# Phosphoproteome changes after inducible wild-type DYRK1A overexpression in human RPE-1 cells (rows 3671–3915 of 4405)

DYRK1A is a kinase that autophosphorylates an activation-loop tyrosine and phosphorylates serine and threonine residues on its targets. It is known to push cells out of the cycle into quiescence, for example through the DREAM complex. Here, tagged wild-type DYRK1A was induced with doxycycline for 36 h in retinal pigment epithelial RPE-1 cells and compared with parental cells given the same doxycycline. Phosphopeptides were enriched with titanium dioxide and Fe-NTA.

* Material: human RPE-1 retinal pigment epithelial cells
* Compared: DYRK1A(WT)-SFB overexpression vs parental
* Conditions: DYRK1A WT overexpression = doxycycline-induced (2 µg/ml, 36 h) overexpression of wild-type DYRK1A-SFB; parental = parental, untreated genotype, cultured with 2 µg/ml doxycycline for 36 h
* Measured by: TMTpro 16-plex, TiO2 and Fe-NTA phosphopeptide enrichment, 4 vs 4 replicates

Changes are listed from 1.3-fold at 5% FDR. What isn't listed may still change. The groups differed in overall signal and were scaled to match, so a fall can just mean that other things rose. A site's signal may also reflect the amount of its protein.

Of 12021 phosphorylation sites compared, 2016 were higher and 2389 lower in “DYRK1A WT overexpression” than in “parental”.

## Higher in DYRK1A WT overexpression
* REPS1 S162 and/or S166 RalBP1-associated Eps domain-containing protein 1 [Q96D71]  1.4-fold
* SERINC1 S364 Serine incorporator 1 [Q9NRX5]  1.4-fold
* FNIP1 S698 Folliculin-interacting protein 1 [A0A087WX11]  1.4-fold
* MSL3 S400 Male-specific lethal 3 homolog [Q8N5Y2]  1.4-fold
* ACACA S29 Acetyl-CoA carboxylase 1 [Q13085]  1.4-fold
* TP53BP1 S380 TP53-binding protein 1 [Q12888]  1.4-fold
* TMEM179B S214 Transmembrane protein 179B [Q7Z7N9]  1.4-fold
* GYS1 S412 Glycogen [starch] synthase, muscle [P13807]  1.4-fold
* SH3GLB1 S190 Endophilin-B1 [Q9Y371]  1.4-fold
* ZC3H13 S877 Zinc finger CCCH domain-containing protein 13 [Q5T200]  1.4-fold
* PPIP5K1 S1152 Inositol hexakisphosphate and diphosphoinositol-pentakisphosphate kinase 1 [Q6PFW1]  1.4-fold
* TPM3 S192 Tropomyosin alpha-3 chain [P06753]  1.4-fold
* PDAP1 S176 28 kDa heat- and acid-stable phosphoprotein [Q13442]  1.4-fold
* TBC1D4 S570 TBC1 domain family member 4 [O60343]  1.4-fold
* PRRC2C S779 Protein PRRC2C [Q9Y520]  1.4-fold
* C1orf21 S93 Uncharacterized protein C1orf21 [Q9H246]  1.4-fold
* L1RE1 S18 LINE-1 retrotransposable element ORF1 protein [Q9UN81]  1.4-fold
* PELP1 T745 Proline-, glutamic acid- and leucine-rich protein 1 [Q8IZL8]  1.4-fold
* NEXN S357 Nexilin [Q0ZGT2]  1.4-fold
* RBM14 S620 RNA-binding protein 14 [Q96PK6]  1.4-fold
* XPO7 T1059 and/or S1063 Exportin-7 [Q9UIA9]  1.4-fold
* TLN1 S1225 Talin-1 [Q9Y490]  1.4-fold
* SKIC2 S255 Superkiller complex protein 2 [Q15477]  1.4-fold
* SCRIB S421 Protein scribble homolog [A0A0G2JMS7]  1.4-fold
* EMC4 S36 ER membrane protein complex subunit 4 [Q5J8M3]  1.4-fold
* SLTM S553 SAFB-like transcription modulator [Q9NWH9]  1.4-fold
* WBP4 S277 WW domain-binding protein 4 [O75554]  1.4-fold
* CARD10 T901 Caspase recruitment domain-containing protein 10 [Q9BWT7]  1.4-fold
* SPECC1L S868 Cytospin-A [Q69YQ0]  1.4-fold
* RRN3 S640 RNA polymerase I-specific transcription initiation factor RRN3 [Q9NYV6]  1.4-fold
* DOCK7 S910 Dedicator of cytokinesis protein 7 [Q96N67]  1.4-fold
* EIF4G3 S495 Eukaryotic translation initiation factor 4 gamma 3 [O43432]  1.4-fold
* DOP1B S714 Protein DOP1B [Q9Y3R5]  1.3-fold
* FLNA S310 Filamin-A [P21333]  1.3-fold
* DOCK7 S900 Dedicator of cytokinesis protein 7 [Q96N67]  1.3-fold
* BNC1 S338 Zinc finger protein basonuclin-1 [Q01954]  1.3-fold
* SERINC1 S351 Serine incorporator 1 [Q9NRX5]  1.3-fold
* KSR1 S406 Kinase suppressor of Ras 1 [Q8IVT5]  1.3-fold
* NANS T277 N-acetylneuraminate-9-phosphate synthase [Q9NR45]  1.3-fold
* CCM2 S416 Cerebral cavernous malformations 2 protein [Q9BSQ5]  1.3-fold
* LMO7 S217 LIM domain only protein 7 [Q8WWI1]  1.3-fold
* ARHGEF11 T668 Rho guanine nucleotide exchange factor 11 [O15085]  1.3-fold
* PDLIM2 S266 PDZ and LIM domain protein 2 [Q96JY6]  1.3-fold
* PI4K2A S47 Phosphatidylinositol 4-kinase type 2-alpha [Q9BTU6]  1.3-fold
* TP53BP1 S552 TP53-binding protein 1 [Q12888]  1.3-fold
* AAK1 T606 AP2-associated protein kinase 1 [Q2M2I8]  1.3-fold
* DOCK7 S30 Dedicator of cytokinesis protein 7 [Q96N67]  1.3-fold
* SRRM2 S455 Serine/arginine repetitive matrix protein 2 [Q9UQ35]  1.3-fold
* VPS33B S613 Vacuolar protein sorting-associated protein 33B [Q9H267]  1.3-fold
* HIVEP3 S2354 Transcription factor HIVEP3 [Q5T1R4]  1.3-fold
* SVIL S1225 Supervillin [O95425]  1.3-fold
* PGRMC2 S104 Membrane-associated progesterone receptor component 2 [O15173]  1.3-fold
* IFI16 S153 Gamma-interferon-inducible protein 16 [Q16666]  1.3-fold
* MAP1A S1801 Microtubule-associated protein 1A [P78559]  1.3-fold
* MRPL34 S71 Ribosomal protein L34 [Q9BQ48]  1.3-fold
* DNMT3A S105 DNA (cytosine-5)-methyltransferase 3A [Q9Y6K1]  1.3-fold
* AKT1S1 T246 Proline-rich AKT1 substrate 1 [Q96B36]  1.3-fold
* BCKDK S31 [3-methyl-2-oxobutanoate dehydrogenase [lipoamide]] kinase, mitochondrial [O14874]  1.3-fold
* PLD2 S155 Phospholipase D2 [O14939]  1.3-fold
* EMC2 T121 ER membrane protein complex subunit 2 [Q15006]  1.3-fold
* FAM21A S966 WASH complex subunit FAM21A [F8W7U3]  1.3-fold
* MYL12A T134 Myosin regulatory light chain 12A [P19105]  1.3-fold
* CHAMP1 S386 Chromosome alignment-maintaining phosphoprotein 1 [Q96JM3]  1.3-fold
* LMNA S390 Prelamin-A/C [P02545]  1.3-fold
* WAPL S221 Wings apart-like protein homolog [Q7Z5K2]  1.3-fold
* MYO18A S1998 Unconventional myosin-XVIIIa [Q92614]  1.3-fold
* CCSER2 S488 Serine-rich coiled-coil domain-containing protein 2 [Q9H7U1]  1.3-fold
* SNTB1 S389 Beta-1-syntrophin [Q13884]  1.3-fold
* DLG5 S1334 Disks large homolog 5 [Q8TDM6]  1.3-fold
* RALGAPA1 S797 Ral GTPase-activating protein subunit alpha-1 [Q6GYQ0]  1.3-fold
* GOLGA1 S41 Golgin subfamily A member 1 [Q92805]  1.3-fold
* TRIP12 S161 and/or S163 E3 ubiquitin-protein ligase TRIP12 [Q14669]  1.3-fold
* DTNA S662 Dystrobrevin alpha [Q9Y4J8]  1.3-fold
* ZFHX3 S2896 Zinc finger homeobox protein 3 [Q15911]  1.3-fold
* FAM65A S1220 Protein FAM65A [A0A0A0MTL6]  1.3-fold
* CC2D1B S209 Coiled-coil and C2 domain-containing protein 1B [Q5T0F9]  1.3-fold
* NUP54 S289 Nucleoporin p54 [Q7Z3B4]  1.3-fold
* SRRM2 T1844 and/or S1848 Serine/arginine repetitive matrix protein 2 [Q9UQ35]  1.3-fold
* RAPH1 S1154 Ras-associated and pleckstrin homology domains-containing protein 1 [Q70E73]  1.3-fold
* SMARCAD1 S96 SWI/SNF-related matrix-associated actin-dependent regulator of chromatin subfamily A containing DEAD/H box 1 [Q9H4L7]  1.3-fold
* USP32 S1393 Ubiquitin carboxyl-terminal hydrolase [Q8NFA0]  1.3-fold
* SBF1 T1138 Myotubularin-related protein 5 [O95248]  1.3-fold
* NHSL3 S529 NHS-like protein 3 [Q9P206]  1.3-fold
* STK11IP S387 Serine/threonine-protein kinase 11-interacting protein [Q8N1F8]  1.3-fold
* SDC4 Y197 Syndecan-4 [P31431]  1.3-fold
* UBAP2L Y602 Ubiquitin-associated protein 2-like [Q14157]  1.3-fold
* EPB41L5 S517 Band 4.1-like protein 5 [Q9HCM4]  1.3-fold
* LEMD2 S166 LEM domain-containing protein 2 [Q8NC56]  1.3-fold
* PHACTR4 S590 Phosphatase and actin regulator 4 [Q8IZ21]  1.3-fold
* SNTB2 S110 Beta-2-syntrophin [Q13425]  1.3-fold
* CCDC86 S58 Coiled-coil domain-containing protein 86 [Q9H6F5]  1.3-fold
* SRRM2 S1387 Serine/arginine repetitive matrix protein 2 [Q9UQ35]  1.3-fold
* GRSF1 S60 G-rich sequence factor 1 [F5H5I6]  1.3-fold
* NBR1 S622 Next to BRCA1 gene 1 protein [Q14596]  1.3-fold
* NCKAP5L S477 Nck-associated protein 5-like [Q9HCH0]  1.3-fold
* LARP6 S56 La-related protein 6 [Q9BRS8]  1.3-fold
* ABCA2 S1327 ATP-binding cassette sub-family A member 2 [Q9BZC7]  1.3-fold
* SEC22B S175 Vesicle-trafficking protein SEC22b [O75396]  1.3-fold
* MTCL1 S549 Microtubule cross-linking factor 1 [Q9Y4B5]  1.3-fold
* RICTOR T1472 Rapamycin-insensitive companion of mTOR [Q6R327]  1.3-fold
* RETREG3 S260 Reticulophagy regulator 3 [Q86VR2]  1.3-fold
* SLC45A4 S425 Solute carrier family 45 member 4 [Q5BKX6]  1.3-fold
* MACF1 S6967 Microtubule-actin cross-linking factor 1, isoforms 1/2/3/4/5 [Q9UPN3]  1.3-fold
* ABCF1 S166 ATP-binding cassette sub-family F member 1 [Q8NE71]  1.3-fold
* CTNNA1 S295 Catenin alpha-1 [P35221]  1.3-fold
* TSR3 S259 18S rRNA aminocarboxypropyltransferase [Q9UJK0]  1.3-fold
* BCLAF1 S268 Bcl-2-associated transcription factor 1 [Q9NYF8]  1.3-fold
* PRRC2C S1544 Protein PRRC2C [Q9Y520]  1.3-fold
* COPA T591 Coatomer subunit alpha [P53621]  1.3-fold
* RPS18 T60 Small ribosomal subunit protein uS13 [P62269]  1.3-fold
* H1-5 T11 Histone H1.5 [P16401]  1.3-fold
* SRPK2 T498 SRSF protein kinase 2 [P78362]  1.3-fold
* SRRM2 S782 Serine/arginine repetitive matrix protein 2 [Q9UQ35]  1.3-fold
* ZNF594 S637 Zinc finger protein 594 [Q96JF6]  1.3-fold
* RPS17 S113 40S ribosomal protein S17 [P08708]  1.3-fold
* MTSS2 T260 Protein MTSS 2 [Q765P7]  1.3-fold
* CASC4 S109 Protein CASC4 [H0YM51]  1.3-fold
* DDX21 S121 Nucleolar RNA helicase 2 [Q9NR30]  1.3-fold
* UFD1 S129 Ubiquitin recognition factor in ER-associated degradation protein 1 [Q92890]  1.3-fold
* TBC1D5 S539 TBC1 domain family member 5 [Q92609]  1.3-fold
* POLR3E S162 DNA-directed RNA polymerase III subunit RPC5 [Q9NVU0]  1.3-fold
* ZNF644 S572 Zinc finger protein 644 [A0A087WZL9]  1.3-fold
* TRIP11 S1891 Thyroid receptor-interacting protein 11 [Q15643]  1.3-fold

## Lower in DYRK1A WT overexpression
* AJUBA S79 LIM domain-containing protein ajuba [Q96IF1]  1.5-fold
* NCOR2 S54 Nuclear receptor corepressor 2 [C9JFD3]  1.5-fold
* ZNF217 S848 Zinc finger protein 217 [O75362]  1.5-fold
* RRP12 T88 RRP12-like protein [Q5JTH9]  1.5-fold
* YTHDF2 S39 YTH domain-containing family protein 2 [Q9Y5A9]  1.5-fold
* PAK4 S148 Serine/threonine-protein kinase PAK 4 [O96013]  1.5-fold
* TOE1 S358 Target of EGR1 protein 1 [Q96GM8]  1.5-fold
* BBLN S82 Bublin coiled-coil protein [Q9BUW7]  1.5-fold
* ZKSCAN8 T190 and/or S191 Zinc finger protein with KRAB and SCAN domains 8 [Q15776]  1.5-fold
* PPP1R37 S561 Protein phosphatase 1 regulatory subunit 37 [O75864]  1.5-fold
* FGD1 S82 FYVE, RhoGEF and PH domain-containing protein 1 [P98174]  1.5-fold
* EML4 S151 Echinoderm microtubule-associated protein-like 4 [Q9HC35]  1.5-fold
* ZC3H14 S343 Zinc finger CCCH domain-containing protein 14 [Q6PJT7]  1.5-fold
* TTC28 S28 Tetratricopeptide repeat protein 28 [Q96AY4]  1.5-fold
* JMJD1C S1058 Probable JmjC domain-containing histone demethylation protein 2C [Q15652]  1.5-fold
* CEP41 S99 Centrosomal protein of 41 kDa [Q9BYV8]  1.5-fold
* RBMX S337 RNA-binding motif protein, X chromosome [P38159]  1.5-fold
* YAP1 S289 Transcriptional coactivator YAP1 [P46937]  1.5-fold
* ESS2 T437 Splicing factor ESS-2 homolog [Q96DF8]  1.5-fold
* CEP170B S1180 Centrosomal protein of 170 kDa protein B [J3KQR7]  1.5-fold
* PTPN14 T579 Tyrosine-protein phosphatase non-receptor type 14 [Q15678]  1.5-fold
* ZNF800 S426 Zinc finger protein 800 [Q2TB10]  1.5-fold
* IRS1 S330 Insulin receptor substrate 1 [P35568]  1.5-fold
* ETV3 S250 ETS translocation variant 3 [P41162]  1.5-fold
* DAPK2 S299 Death-associated protein kinase 2 [Q9UIK4]  1.5-fold
* CSPP1 S31 Centrosome and spindle pole-associated protein 1 [Q1MSJ5]  1.5-fold
* VEPH1 T422 Ventricular zone-expressed PH domain-containing protein homolog 1 [Q14D04]  1.5-fold
* MCM3 S275 DNA replication licensing factor MCM3 [P25205]  1.5-fold
* WASHC2C S498 WASH complex subunit 2C [Q9Y4E1]  1.5-fold
* MYC S77 Myc proto-oncogene protein [P01106]  1.5-fold
* ACIN1 S838 Apoptotic chromatin condensation inducer in the nucleus [Q9UKV3]  1.5-fold
* IRF2BP2 S360 Interferon regulatory factor 2-binding protein 2 [Q7Z5L9]  1.5-fold
* SCRIB S1485 Protein scribble homolog [A0A0G2JMS7]  1.5-fold
* AHNAK T4100 Neuroblast differentiation-associated protein AHNAK [Q09666]  1.5-fold
* RBL2 S1112 Retinoblastoma-like protein 2 [Q08999]  1.5-fold
* SPECC1 T114 Cytospin-B [Q5M775]  1.5-fold
* HSPA14 S76 Heat shock 70 kDa protein 14 [Q0VDF9]  1.5-fold
* PLEKHG3 S76 Pleckstrin homology domain-containing family G member 3 [A1L390]  1.5-fold
* PDS5B S1162 Sister chromatid cohesion protein PDS5 homolog B [Q9NTI5]  1.5-fold
* BCL9L S1017 B-cell CLL/lymphoma 9-like protein [Q86UU0]  1.5-fold
* TUBA1B S54 Tubulin alpha-1B chain [P68363]  1.5-fold
* ACTR8 S132 Actin-related protein 8 [Q9H981]  1.5-fold
* TUBB T55 Tubulin beta chain [P07437]  1.5-fold
* OSBPL3 S372 Oxysterol-binding protein-related protein 3 [Q9H4L5]  1.5-fold
* MAP2 S833 Microtubule-associated protein 2 [P11137]  1.5-fold
* SETD1B T381 Histone-lysine N-methyltransferase [A0A0A0MQV9]  1.5-fold
* KMT2A S532 Histone-lysine N-methyltransferase 2A [Q03164]  1.5-fold
* ICE1 S1692 Little elongation complex subunit 1 [Q9Y2F5]  1.5-fold
* MTCL1 S1661 Microtubule cross-linking factor 1 [Q9Y4B5]  1.5-fold
* BUD13 S248 BUD13 homolog [Q9BRD0]  1.5-fold
* SNRNP200 S2133 U5 small nuclear ribonucleoprotein 200 kDa helicase [O75643]  1.5-fold
* DPYSL3 T514 Dihydropyrimidinase-related protein 3 [Q14195]  1.5-fold
* RBMX S291 RNA-binding motif protein, X chromosome [P38159]  1.5-fold
* ARL6IP6 S60 ADP-ribosylation factor-like protein 6-interacting protein 6 [Q8N6S5]  1.5-fold
* IRF2BP2 S460 Interferon regulatory factor 2-binding protein 2 [Q7Z5L9]  1.5-fold
* INSIG2 S8 Insulin-induced gene protein [A0A0C4DGZ4]  1.5-fold
* TERF1 S435 Telomeric repeat-binding factor 1 [P54274]  1.5-fold
* PAK4 S167 Serine/threonine-protein kinase PAK 4 [O96013]  1.5-fold
* DAPK2 S349 Death-associated protein kinase 2 [Q9UIK4]  1.5-fold
* H1-5 T4 Histone H1.5 [P16401]  1.5-fold
* ALDOA T9 Fructose-bisphosphate aldolase [P04075]  1.5-fold
* COPS3 S423 COP9 signalosome complex subunit 3 [Q9UNS2]  1.5-fold
* RUFY1 S618 RUN and FYVE domain-containing protein 1 [Q96T51]  1.5-fold
* SH3PXD2A S348 SH3 and PX domain-containing protein 2A [H0Y507]  1.5-fold
* GAB2 S405 GRB2-associated-binding protein 2 [Q9UQC2]  1.5-fold
* SMC3 S1074 Structural maintenance of chromosomes protein 3 [Q9UQE7]  1.5-fold
* KIAA1549L S1659 UPF0606 protein KIAA1549L [Q6ZVL6]  1.5-fold
* TMPO S167 Lamina-associated polypeptide 2, isoforms beta/gamma [P42167]  1.5-fold
* UBXN7 S278 UBX domain-containing protein 7 [O94888]  1.5-fold
* MORF4L2 S71 Mortality factor 4-like protein 2 [Q15014]  1.5-fold
* RBM15B S562 Putative RNA-binding protein 15B [Q8NDT2]  1.5-fold
* RFLNB S6 Refilin-B [Q8N5W9]  1.5-fold
* TLE3 T296 Transducin-like enhancer protein 3 [Q04726]  1.5-fold
* CUX1 S1337 Homeobox protein cut-like 1 [P39880]  1.5-fold
* CIT S1432 Citron Rho-interacting kinase [O14578]  1.5-fold
* MTA1 S522 Metastasis-associated protein MTA1 [Q13330]  1.5-fold
* TNKS1BP1 S1652 182 kDa tankyrase-1-binding protein [Q9C0C2]  1.5-fold
* OSBPL11 S189 Oxysterol-binding protein-related protein 11 [Q9BXB4]  1.5-fold
* MGA S449 MAX gene-associated protein [Q8IWI9]  1.5-fold
* TAB2 S450 TGF-beta-activated kinase 1 and MAP3K7-binding protein 2 [Q9NYJ8]  1.5-fold
* SHROOM1 S188 Protein Shroom1 [Q2M3G4]  1.5-fold
* SPINDOC S248 Spindlin interactor and repressor of chromatin-binding protein [Q9BUA3]  1.5-fold
* FIP1L1 S259 Pre-mRNA 3'-end-processing factor FIP1 [Q6UN15]  1.5-fold
* PBX2 S330 Pre-B-cell leukemia transcription factor 2 [P40425]  1.5-fold
* SNRNP70 S320 U1 small nuclear ribonucleoprotein 70 kDa [P08621]  1.5-fold
* LZTS2 S570 Leucine zipper putative tumor suppressor 2 [Q9BRK4]  1.5-fold
* CUL3 S737 Cullin-3 [Q13618]  1.5-fold
* DNAJC8 S35 DnaJ homolog subfamily C member 8 [O75937]  1.5-fold
* MCMBP S298 Mini-chromosome maintenance complex-binding protein [Q9BTE3]  1.5-fold
* OTULIN S351 Ubiquitin thioesterase otulin [Q96BN8]  1.5-fold
* RPS27 S78 Small ribosomal subunit protein eS27 [P42677]  1.5-fold
* TMEM43 S9 Transmembrane protein 43 [Q9BTV4]  1.5-fold
* SSFA2 S759 Sperm-specific antigen 2 [E9PHV5]  1.5-fold
* NELFE S115 Negative elongation factor E [P18615]  1.5-fold
* RAB11FIP5 S553 Rab11 family-interacting protein 5 [Q9BXF6]  1.5-fold
* TNKS1BP1 S1297 182 kDa tankyrase-1-binding protein [Q9C0C2]  1.5-fold
* MAP1B S614 Microtubule-associated protein 1B [P46821]  1.5-fold
* MAPRE2 S200 Microtubule-associated protein RP/EB family member 2 [Q15555]  1.5-fold
* NOL8 S660 Nucleolar protein 8 [Q76FK4]  1.5-fold
* EMD S163 Emerin [P50402]  1.5-fold
* ZMYM4 S242 Zinc finger MYM-type protein 4 [Q5VZL5]  1.5-fold
* ZNF280A S162 Zinc finger protein 280A [P59817]  1.5-fold
* CEP350 S1648 Centrosome-associated protein 350 [Q5VT06]  1.5-fold
* SYNJ1 S1385 Synaptojanin-1 [O43426]  1.5-fold
* HERC1 S1342 Probable E3 ubiquitin-protein ligase HERC1 [Q15751]  1.5-fold
* NELFE S131 Negative elongation factor E [P18615]  1.5-fold
* WAC S53 WW domain-containing adapter protein with coiled-coil [Q9BTA9]  1.5-fold
* CXXC5 T53 CXXC-type zinc finger protein 5 [Q7LFL8]  1.5-fold
* PKN2 S21 Serine/threonine-protein kinase N2 [Q16513]  1.5-fold
* NFRKB S298 Nuclear factor related to kappa-B-binding protein [Q6P4R8]  1.5-fold
* RANBP3 S126 Ran-binding protein 3 [Q9H6Z4]  1.5-fold
* PIAS1 S503 E3 SUMO-protein ligase PIAS1 [O75925]  1.5-fold
* DBNL S283 Drebrin-like protein [Q9UJU6]  1.5-fold
* PICALM S16 Phosphatidylinositol-binding clathrin assembly protein [Q13492]  1.5-fold
* PNKP T122 Bifunctional polynucleotide phosphatase/kinase [Q96T60]  1.5-fold
* RBMX S332 RNA-binding motif protein, X chromosome [P38159]  1.5-fold
* MACF1 S802 Uncharacterized protein KIAA0754 [A0A0A6YYJ5]  1.5-fold
* DSG2 T650 Desmoglein-2 [Q14126]  1.5-fold
* CLASP2 S455 CLIP-associating protein 2 [O75122]  1.5-fold
* DCBLD2 T593 Discoidin, CUB and LCCL domain-containing protein 2 [Q96PD2]  1.5-fold
* PKD2 S151 Polycystin-2 [Q13563]  1.5-fold
* GTF2I S207 General transcription factor II-I [P78347]  1.5-fold